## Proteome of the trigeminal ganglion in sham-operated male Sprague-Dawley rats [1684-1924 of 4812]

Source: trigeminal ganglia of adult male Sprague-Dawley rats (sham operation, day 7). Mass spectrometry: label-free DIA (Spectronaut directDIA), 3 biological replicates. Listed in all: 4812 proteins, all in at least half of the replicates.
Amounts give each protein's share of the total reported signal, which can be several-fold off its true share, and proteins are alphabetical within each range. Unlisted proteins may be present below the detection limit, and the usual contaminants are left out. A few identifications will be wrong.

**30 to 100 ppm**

* 6430548M08Rikl
* A0A8I5ZKP6
* A0A8I5ZR44
* A0A8I5ZUT6
* A0A8I5ZZ90
* A0A8I6A9Y1
* A0A8I6AKK7
* A0A8I6AUP1
* A0A8I6GM43
* Abce1
* Abi2
* Abr
* Acot11
* Acot8
* Acot9
* Acss1
* Ada
* Afg3l2
* Agap3
* Agpat3
* Ak2
* Ak5
* Aldh18a1
* Aldh1l2
* Ambp
* Anks1a
* Ap3m1
* Apmap
* Arhgap35
* Arhgef10
* Arhgef2
* Arl2
* Arsb
* Arvcf
* Asmtl
* Atad3a
* Atl1
* Atp6v1g1
* Bcap31
* Bpnt1
* Brsk2
* Bzw1
* Calb1
* Capn5
* Carhsp1
* Caskin1
* Cav1
* Ccdc6
* Cd151
* Cda
* Cdk16
* Cds2
* Chmp4b
* Ckap4
* Cmas
* Cnpy3
* Col11a1
* Cops6
* Coro2b
* Cpd
* Cpox
* Crat
* Creld1
* Csk
* Cspg4
* Cul2
* Cul5
* Cyrib
* Czib
* Dbt
* Ddi2
* Ddx19a
* Ddx39b
* Dhcr24
* Dnaja4
* Dnajb11
* Dnph1
* Dock5
* Dpm1
* Eif3e
* Eif3g
* Eif3k
* Eif3l
* Eif5
* Emc1
* Enah
* Epm2aip1
* Ero1a
* Esyt2
* Faf2
* Fbl
* Fsd1
* Fubp1
* Fubp3
* Fuca1
* Fxr1
* G3bp2
* G3V8F8
* Gamt
* Gclc
* Gga1
* Gipc1
* Gk
* Glb1
* Gmfb
* Gnb5
* Gnpda1
* Gsk3a
* Gstz1
* Gys1
* Hacd3
* Hbs1l
* Hdgf
* Hexa
* Hnrnpa0
* Huwe1
* Ilf2
* Impdh2
* Itih4
* Itih5
* Kbtbd11
* Kif3a
* Klc2
* Kpna3
* Kpna6
* Lamp2
* Lgals3
* LOC100911093
* Lrrc57
* Lsm8
* Lypla2
* Macrod1
* Manf
* Map2k6
* Mars1
* Mff
* Mical1
* Mogs
* Mpc1
* Mri1
* Mtmr9
* Mtx1
* Mtx2
* Nae1
* Nap1l5
* Nbea
* Ncs1
* Ndufa12
* Ndufa6
* Ndufa8
* Ndufb7
* Ndufs7
* Nfrkb
* Niban2
* Nrbp2
* Nucb1
* Osbp
* P20759, Ig gamma-1 chain C region
* P20762, Ig gamma-2C chain C region
* Pacsin3
* Pank4
* Pdcd10
* Pfdn6
* Pgm2
* Pgm5
* Pik3c2b
* Pir
* Pkml1
* Plaat3
* Plekha4
* Polr2a
* Prkag1
* Prkra
* Prodh
* Prpsap2
* Prxl2a
* Prxl2b
* Psip1
* Psph
* Ptpmt1
* Ptprf
* Rab3gap1
* Rab4a
* Rabl6
* Rap1gap
* Rbbp9
* Rock2
* Rpl15
* Rpl17
* Rpl23
* Rpl35
* Rpl8
* Rps12l4
* Sarnp
* Sbspon
* Scrn3
* Serbp1
* Sgpl1
* Shmt2
* Shroom2
* Slc14a1
* Slc1a3
* Slc20a2
* Slc25a25
* Slc6a13
* Sptbn2
* Stat1
* Stoml2
* Stx4
* Sv2a
* Swap70
* Tbcc
* Tbce
* Thbs1
* Timm50
* Tm9sf4
* Tmem205
* Tmem30a
* Tmem33
* Tmem35a
* Tmx3
* Tmx4
* Tnc
* Tom1
* Tomm40
* Trappc3
* Txndc12
* Uba5
* Ube2z
* Ube4a
* Ublcp1
* Ubr4
* Upf1
* Uqcrb
* Vasp
* Vcpip1
* Vps36
* Wasf2
* Wnk1
* Wwp1
* Yes1